# Nordihydrocapsiate

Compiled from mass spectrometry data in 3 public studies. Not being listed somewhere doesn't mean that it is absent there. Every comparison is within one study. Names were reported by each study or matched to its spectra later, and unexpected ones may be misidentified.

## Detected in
mother bulb (Corydalis yanhusuo)	1 study
fruit (Eriobotrya japonica)	1 study
fruit (Prunus armeniaca)	1 study